== Protein changes in mouse oocytes between postnatal days 15 and 21 ==

Oocytes isolated from mouse ovaries at postnatal day 21 were compared with those from day 15 by label-free DIA mass spectrometry. By day 21, around weaning, many follicles have reached the early antral stage and their oocytes are close to fully grown.

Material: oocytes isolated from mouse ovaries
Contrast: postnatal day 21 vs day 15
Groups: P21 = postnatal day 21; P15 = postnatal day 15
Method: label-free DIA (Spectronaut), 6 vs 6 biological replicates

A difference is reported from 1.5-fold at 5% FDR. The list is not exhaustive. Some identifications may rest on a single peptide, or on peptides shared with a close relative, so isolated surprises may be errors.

Of 4583 proteins tested, 111 were higher and 157 lower in “P21” than in “P15”.

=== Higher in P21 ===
Symbol	Protein name	Factor	Same direction in
Raver1	Ribonucleoprotein PTB-binding 1	12×	2/2
Septin3	Neuronal-specific septin-3	4.2×	6/6
Ssna1	Microtubule nucleation factor SSNA1	3.8×	5/5
Dsn1	Kinetochore-associated protein DSN1 homolog	2.8×	3/3
Serinc5	Serine incorporator 5	2.7×	3/3
Dcxr	L-xylulose reductase	2.6×	6/6
Sod1	Superoxide dismutase [Cu-Zn]	2.6×	6/6
Rapgef5	Rap guanine nucleotide exchange factor 5	2.5×	5/5
Ube2s	Ubiquitin-conjugating enzyme E2 S	2.5×	6/6
Ehhadh	Peroxisomal bifunctional enzyme	2.4×	2/2
Ttc38	Tetratricopeptide repeat protein 38	2.4×	6/6
Amn1	Protein AMN1 homolog	2.4×	6/6
Ckap2	Cytoskeleton-associated protein 2	2.3×	4/4
Lgals1	Galectin-1	2.3×	5/6
Pole3	DNA polymerase epsilon subunit 3	2.2×	6/6
Crip2	Cysteine-rich protein 2	2.2×	6/6
Lamb1	Laminin subunit beta-1	2.2×	6/6
Rnf34	E3 ubiquitin-protein ligase RNF34	2.1×	6/6
Oas1d	Inactive 2'-5'-oligoadenylate synthase 1D	2.1×	6/6
Cox17	Cytochrome c oxidase copper chaperone	2.1×	6/6
Gdf9	Growth/differentiation factor 9	2.1×	6/6
Ermp1	Endoplasmic reticulum metallopeptidase 1	2.1×	6/6
Gstz1	Maleylacetoacetate isomerase	2.1×	6/6
Sdhd	Succinate dehydrogenase [ubiquinone] cytochrome b small subunit, mitochondrial	2.1×	4/4
Rab3a	Ras-related protein Rab-3A	2×	6/6
Oog3	Oogenesin-3	2×	6/6
Dnajb1	DnaJ homolog subfamily B member 1	2×	6/6
Alg1	Chitobiosyldiphosphodolichol beta-mannosyltransferase	2×	6/6
Gstp1	Glutathione S-transferase P 1	2×	5/6
Tekt4	Tektin-4	2×	5/5
Arln	Sarcoplasmic/endoplasmic reticulum calcium ATPase regulator ARLN	2×	6/6
Abhd4	(Lyso)-N-acylphosphatidylethanolamine lipase	2×	6/6
Vmn2r14	Vomeronasal 2, receptor 14	1.9×	2/2
Cd7	T-cell antigen CD7	1.9×	6/6
Cdc34b	Cell division cycle 34B	1.9×	6/6
Timm10	Mitochondrial import inner membrane translocase subunit Tim10	1.9×	6/6
Alkbh7	Alpha-ketoglutarate-dependent dioxygenase alkB homolog 7, mitochondrial	1.9×	6/6
Eola1	Protein EOLA1	1.9×	5/5
Mlf2	Myeloid leukemia factor 2	1.9×	6/6
Tysnd1	Peroxisomal leader peptide-processing protease	1.9×	6/6
Vma12	Vacuolar ATPase assembly protein VMA12	1.9×	6/6
Cpa1	Carboxypeptidase A1	1.9×	6/6
Usp46	Ubiquitin carboxyl-terminal hydrolase 46	1.9×	6/6
Afg2b	ATPase family gene 2 protein homolog B	1.9×	2/2
Cisd1	CDGSH iron-sulfur domain-containing protein 1	1.9×	6/6
Nmrk1	Nicotinamide riboside kinase 1	1.8×	3/3
Izumo1r	Sperm-egg fusion protein Juno	1.8×	6/6
Fbxw13	F-box and WD-40 domain protein 13	1.8×	6/6
Pdia5	Protein disulfide-isomerase A5	1.8×	6/6
Gltp	Glycolipid transfer protein	1.8×	6/6
Hpcal1	Hippocalcin-like protein 1	1.8×	6/6
Lig1	DNA ligase 1	1.8×	6/6
Pip4k2c	Phosphatidylinositol 5-phosphate 4-kinase type-2 gamma	1.8×	6/6
Creld2	Protein disulfide isomerase Creld2	1.8×	6/6
Bmp15	Bone morphogenetic protein 15	1.8×	6/6
Crym	Ketimine reductase mu-crystallin	1.8×	6/6
Tkfc	Triokinase/FMN cyclase	1.7×	6/6
Rab38	Ras-related protein Rab-38	1.7×	6/6
Prdx5	Peroxiredoxin-5, mitochondrial	1.7×	6/6
Prxl2b	Prostamide/prostaglandin F synthase	1.7×	6/6
Fbxo7	F-box only protein 7	1.7×	6/6
Vma22	Vacuolar ATPase assembly protein VMA22	1.7×	6/6
Ciao2b	Cytosolic iron-sulfur assembly component 2B	1.7×	6/6
0610012G03Rik	RIKEN cDNA 0610012G03 gene	1.7×	6/6
Nin	Ninein	1.7×	6/6
Lamc2	Laminin subunit gamma-2	1.7×	5/6
Camk2g	Calcium/calmodulin-dependent protein kinase type II subunit gamma	1.7×	6/6
Mpst	3-mercaptopyruvate sulfurtransferase	1.7×	6/6
Fam83g	Protein FAM83G	1.7×	6/6
Ccdc117	Coiled-coil domain-containing protein 117	1.7×	6/6
Lsm6	U6 snRNA-associated Sm-like protein LSm6	1.7×	6/6
Fahd2a	Oxaloacetate tautomerase Fahd2a, mitochondrial	1.7×	6/6
Ccno	Cyclin-O	1.7×	6/6
Lsm7	U6 snRNA-associated Sm-like protein LSm7	1.6×	6/6
Atg12	Ubiquitin-like protein ATG12	1.6×	6/6
Dctpp1	dCTP pyrophosphatase 1	1.6×	6/6
Timm9	Mitochondrial import inner membrane translocase subunit Tim9	1.6×	6/6
Higd1a	HIG1 domain family member 1A, mitochondrial	1.6×	6/6
Fasn	Fatty acid synthase	1.6×	6/6
Pisd	Phosphatidylserine decarboxylase proenzyme, mitochondrial	1.6×	6/6
Pex13	Peroxisomal membrane protein PEX13	1.6×	6/6
Nlrp4a	NACHT, LRR and PYD domains-containing protein 4A	1.6×	6/6
Ero1b	ERO1-like protein beta	1.6×	6/6
Cops9	COP9 signalosome complex subunit 9	1.6×	6/6
Crot	Peroxisomal carnitine O-octanoyltransferase	1.6×	6/6
Amdhd2	N-acetylglucosamine-6-phosphate deacetylase	1.6×	6/6
Eras	GTPase ERas	1.6×	4/4
Slc25a35	Solute carrier family 25 member 35	1.6×	6/6
Pcna	Proliferating cell nuclear antigen	1.6×	6/6
Htra1	Serine protease HTRA1	1.6×	6/6
Nlgn2	Neuroligin-2	1.6×	5/5
Nlrp4b	NACHT, LRR and PYD domains-containing protein 4B	1.6×	6/6
Nlrp4e	NACHT, LRR and PYD domains-containing protein 4E	1.6×	6/6
Fxr2	Fragile X mental retardation syndrome-related protein 2	1.6×	6/6
Plcl2	Inactive phospholipase C-like protein 2	1.6×	2/2
Kbtbd8	Kelch repeat and BTB domain-containing protein 8	1.5×	6/6
Lman2	Vesicular integral-membrane protein VIP36	1.5×	6/6
Prxl2a	Peroxiredoxin-like 2A	1.5×	6/6
Gfer	FAD-linked sulfhydryl oxidase ALR	1.5×	5/6
Spast	Spastin	1.5×	6/6
Isca1	Iron-sulfur cluster assembly 1 homolog, mitochondrial	1.5×	6/6
Ethe1	Persulfide dioxygenase ETHE1, mitochondrial	1.5×	6/6
Phka2	Phosphorylase b kinase regulatory subunit alpha, liver isoform	1.5×	3/3
Ddi2	Protein DDI1 homolog 2	1.5×	6/6
Tmed3	Transmembrane emp24 domain-containing protein 3	1.5×	6/6
Elobl	Elongin B-like	1.5×	6/6
Hscb	Iron-sulfur cluster co-chaperone protein HscB	1.5×	6/6
Pdcd2l	Programmed cell death protein 2-like	1.5×	6/6
Csad	Cysteine sulfinic acid decarboxylase	1.5×	6/6
Ifit1bl2	Interferon-induced protein with tetratricopeptide repeats 1B-like 2	1.5×	6/6
Igf2r	Cation-independent mannose-6-phosphate receptor	1.5×	6/6

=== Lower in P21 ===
Gene	Protein name	Factor	Same direction in
Slc38a10	Solute carrier family 38 member 10	95×	2/2
Tex14	Inactive serine/threonine-protein kinase TEX14	77×	4/4
Stxbp3	Syntaxin-binding protein 3	64×	4/4
Cdc37l1	Hsp90 co-chaperone Cdc37-like 1	7×	6/6
Slc26a7	Anion exchange transporter	5.5×	4/4
Itch	E3 ubiquitin-protein ligase Itchy	5×	4/4
Pabpn1	Polyadenylate-binding protein 2	5×	6/6
Fmo5	Flavin-containing monooxygenase 5	4.8×	6/6
Stra6	Receptor for retinol uptake STRA6	4.7×	5/5
Mras	Ras-related protein M-Ras	4.7×	3/3
Iqcb1	IQ calmodulin-binding motif-containing protein 1	4.3×	5/5
Hnrnpa0	Heterogeneous nuclear ribonucleoprotein A0	3.8×	6/6
Lrrc8e	Volume-regulated anion channel subunit LRRC8E	3.4×	4/4
Strbp	Spermatid perinuclear RNA-binding protein	3.3×	5/5
Cenpv	Centromere protein V	3.3×	6/6
Cdc73	Parafibromin	3×	4/4
Ewsr1	RNA-binding protein EWS	3×	6/6
Tonsl	Tonsoku-like protein	2.8×	2/2
Usp35	Ubiquitin-specific peptidase 35	2.8×	6/6
Rbms2	RNA-binding motif, single-stranded-interacting protein 2	2.7×	6/6
Stxbp4	Syntaxin-binding protein 4	2.7×	6/6
Sema7a	Semaphorin-7A	2.7×	3/3
Kdm1b	Lysine-specific histone demethylase 1B	2.6×	6/6
Cert1	Ceramide transfer protein	2.6×	5/5
Phgdh	D-3-phosphoglycerate dehydrogenase	2.6×	6/6
Papola	Poly(A) polymerase alpha	2.5×	6/6
Ect2	Protein ECT2	2.5×	6/6
Ilf3	Interleukin enhancer-binding factor 3	2.4×	6/6
Sarnp	SAP domain-containing ribonucleoprotein	2.4×	6/6
Memo1	Protein MEMO1	2.3×	6/6
Fus	RNA-binding protein FUS	2.3×	6/6
Marcks	Myristoylated alanine-rich C-kinase substrate	2.3×	6/6
Gatad2a	Transcriptional repressor p66 alpha	2.3×	5/6
Sytl4	Synaptotagmin-like protein 4	2.3×	6/6
Ddx5	Probable ATP-dependent RNA helicase DDX5	2.3×	6/6
Hnrnpc	Heterogeneous nuclear ribonucleoproteins C1/C2	2.3×	6/6
Cadm1	Cell adhesion molecule 1	2.3×	6/6
Sil1	Nucleotide exchange factor SIL1	2.3×	6/6
Pspc1	Paraspeckle component 1	2.2×	6/6
Nobox	Homeobox protein NOBOX	2.2×	6/6
Glg1	Golgi apparatus protein 1	2.2×	6/6
Arfgap2	ADP-ribosylation factor GTPase-activating protein 2	2.2×	6/6
Snrpc	U1 small nuclear ribonucleoprotein C	2.2×	6/6
Myo1b	Myo1b protein	2.1×	6/6
Srsf9	Serine/arginine-rich splicing factor 9	2.1×	6/6
Myo1e	Unconventional myosin-Ie	2.1×	6/6
Rap2b	Ras-related protein Rap-2b	2.1×	6/6
Optn	Optineurin	2.1×	6/6
Bles03	UPF0696 protein C11orf68 homolog	2.1×	6/6
Ptprj	Receptor-type tyrosine-protein phosphatase eta	2.1×	6/6
Hint2	Adenosine 5'-monophosphoramidase HINT2	2.1×	6/6
Aarsd1	Alanyl-tRNA editing protein Aarsd1	2.1×	6/6
Khdrbs1	KH domain-containing, RNA-binding, signal transduction-associated protein 1	2×	6/6
Prep	Prolyl endopeptidase	2×	6/6
Ilf2	Interleukin enhancer-binding factor 2	2×	6/6
Cdc42ep5	Cdc42 effector protein 5	2×	5/5
Spcs3	Signal peptidase complex subunit 3	2×	6/6
Alyref	THO complex subunit 4	2×	6/6
Elavl1	ELAV-like protein 1	2×	6/6
Sdcbp2	Syntenin-2	2×	6/6
Stxbp6	Syntaxin-binding protein 6	2×	6/6
Dera	Deoxyribose-phosphate aldolase	2×	6/6
Wdr76	WD repeat-containing protein 76	1.9×	5/5
Ublcp1	Ubiquitin-like domain-containing CTD phosphatase 1	1.9×	6/6
Zfand6	AN1-type zinc finger protein 6	1.9×	6/6
Ivd	Isovaleryl-CoA dehydrogenase, mitochondrial	1.9×	6/6
Matr3	Matrin-3	1.9×	6/6
Hmgb1	High mobility group protein B1	1.9×	6/6
Chd4	Chromodomain-helicase-DNA-binding protein 4	1.9×	6/6
Heph	Hephaestin	1.9×	6/6
Rbmxl2	RNA-binding motif protein, X-linked-like 2	1.9×	6/6
Tsn	Translin	1.9×	6/6
Psip1	PC4 and SFRS1-interacting protein	1.8×	6/6
Ttc4	Tetratricopeptide repeat protein 4	1.8×	6/6
Marcksl1	MARCKS-related protein	1.8×	6/6
Ezhip	EZH inhibitory protein	1.8×	6/6
Hmgn5	High mobility group nucleosome-binding domain-containing protein 5	1.8×	6/6
Gid8	Glucose-induced degradation protein 8 homolog	1.8×	6/6
Cirbp	Cold-inducible RNA-binding protein	1.8×	6/6
Pard3	Partitioning defective 3 homolog	1.8×	6/6
Rbm39	RNA-binding protein 39	1.8×	6/6
Syap1	Synapse-associated protein 1	1.8×	6/6
Piwil2	Piwi-like protein 2	1.7×	6/6
Stx16	Syntaxin-16	1.7×	5/6
Iqgap2	Ras GTPase-activating-like protein IQGAP2	1.7×	5/5
Parp4	Protein mono-ADP-ribosyltransferase PARP4	1.7×	6/6
Yipf4	Protein YIPF4	1.7×	5/6
Hnrnpu	Heterogeneous nuclear ribonucleoprotein U	1.7×	6/6
G3bp1	Ras GTPase-activating protein-binding protein 1	1.7×	6/6
Rftn1	Raftlin	1.7×	5/5
Ppp1r12a	Protein phosphatase 1 regulatory subunit 12A	1.7×	6/6
Nlrp4c	NACHT, LRR and PYD domains-containing protein 4C	1.7×	6/6
Ugp2	UTP--glucose-1-phosphate uridylyltransferase	1.7×	6/6
Mccc2	Methylcrotonoyl-CoA carboxylase beta chain, mitochondrial	1.7×	6/6
Hnrnpm	Heterogeneous nuclear ribonucleoprotein M	1.7×	6/6
Rest	RE1-silencing transcription factor	1.7×	6/6
Nme2	Nucleoside diphosphate kinase B	1.6×	6/6
Hnrnpd	Heterogeneous nuclear ribonucleoprotein D0	1.6×	6/6
Dr1	Protein Dr1	1.6×	6/6
Ube2h	Ubiquitin-conjugating enzyme E2 H	1.6×	6/6
Hnrnpk	Heterogeneous nuclear ribonucleoprotein K	1.6×	6/6
Rbm26	RNA-binding protein 26	1.6×	6/6
Hmga2	High mobility group protein HMGI-C	1.6×	6/6
Ddx4	RNA helicase	1.6×	6/6
Chkb	Choline/ethanolamine kinase	1.6×	6/6
Map3k4	Mitogen-activated protein kinase kinase kinase 4	1.6×	6/6
Celf2	CUGBP Elav-like family member 2	1.6×	6/6
Birc6	Dual E2 ubiquitin-conjugating enzyme/E3 ubiquitin-protein ligase BIRC6	1.6×	6/6
Rabgap1	Rab GTPase-activating protein 1	1.6×	6/6
Erh	Enhancer of rudimentary homolog	1.6×	6/6
Foxo3	Forkhead box protein O3	1.6×	6/6
Cnn3	Calponin-3	1.6×	5/6
Aldh1l1	Cytosolic 10-formyltetrahydrofolate dehydrogenase	1.6×	5/5
Mob1b	MOB kinase activator 1B	1.6×	6/6
Ccar1	Cell division cycle and apoptosis regulator protein 1	1.6×	6/6
Tcea1	Transcription elongation factor A protein 1	1.6×	6/6
Tmpo	Lamina-associated polypeptide 2, isoforms beta/delta/epsilon/gamma	1.6×	6/6
Mbd3	Methyl-CpG-binding domain protein 3	1.6×	6/6
Set	Protein SET	1.6×	6/6
Ufc1	Ubiquitin-fold modifier-conjugating enzyme 1	1.6×	5/6
Slc7a1	High affinity cationic amino acid transporter 1	1.5×	6/6
Cdh2	Cadherin-2	1.5×	6/6
Ythdf2	YTH domain-containing family protein 2	1.5×	6/6
Ddhd1	Phospholipase DDHD1	1.5×	6/6
Lrr1	Leucine-rich repeat protein 1	1.5×	6/6
U2af2	Splicing factor U2AF 65 kDa subunit	1.5×	6/6
Clip1	CAP-Gly domain-containing linker protein 1	1.5×	6/6
Bin2	Bridging integrator 2	1.5×	6/6
Golm1	Golgi membrane protein 1	1.5×	6/6
Tpm4	Tropomyosin alpha-4 chain	1.5×	6/6
Ppm1b	Protein-serine/threonine phosphatase	1.5×	6/6
Hnrnpl	Heterogeneous nuclear ribonucleoprotein L	1.5×	6/6
Aplp2	Amyloid beta precursor-like protein 2	1.5×	5/6
Fkbp1a	Peptidyl-prolyl cis-trans isomerase FKBP1A	1.5×	6/6
Dclk2	Serine/threonine-protein kinase DCLK2	1.5×	6/6
Ide	Insulin-degrading enzyme	1.5×	6/6
Pdcd10	Programmed cell death protein 10	1.5×	6/6
Akr1b10	Aldo-keto reductase family 1, member B10 (aldose reductase)	1.5×	6/6
Dazap1	DAZ-associated protein 1	1.5×	6/6
Acsl4	Long-chain-fatty-acid--CoA ligase 4	1.5×	6/6

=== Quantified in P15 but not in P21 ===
Gene	Name	Replicates detected
Prrt4	Proline-rich transmembrane protein 4	6/6
Ephx2	Bifunctional epoxide hydrolase 2	5/6
Gnao1	Guanine nucleotide-binding protein G(o) subunit alpha	6/6
Tusc2	Tumor suppressor candidate 2	6/6
Obsl1	Obscurin-like protein 1	5/6
Ifit1bl1	Interferon-induced protein with tetratricpeptide repeats 1B-like 1	6/6
Gigyf1	GRB10-interacting GYF protein 1	5/6
Fam219b	Protein FAM219B	5/6
Pqbp1	Polyglutamine-binding protein 1	6/6
Ugt8	2-hydroxyacylsphingosine 1-beta-galactosyltransferase	5/6
Wdr12	Ribosome biogenesis protein WDR12	6/6
Nup50	Nuclear pore complex protein Nup50	5/6
Sts	Steryl-sulfatase	5/6
Mybbp1a	Myb-binding protein 1A	5/6
Sh3bp2	SH3 domain-binding protein 2	6/6
Otud5	OTU domain-containing protein 5	5/6
Slc35b2	Adenosine 3'-phospho 5'-phosphosulfate transporter 1	5/6

Most changes are between 1.5- and 3-fold. Gdf9, Oas1d and Pcna rise, while Slc38a10, Tex14 and Stxbp3 fall steeply. Several RNA-binding and splicing proteins (Ewsr1, Ilf3, Srsf9, Pabpn1) decrease.